Neurospora crassa tca-7 – 2-oxoglutarate dehydrogenase, mitochondrial [Q7SC30]

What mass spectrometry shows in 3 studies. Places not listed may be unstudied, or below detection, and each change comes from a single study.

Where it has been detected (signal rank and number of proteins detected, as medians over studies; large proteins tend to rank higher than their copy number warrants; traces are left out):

conidia: no. 32 of 3600 (1 study)
mycelium: no. 54 of 3600 (1 study)
cultured cells: no. 110 of 3200 (2 studies, 60 to 160)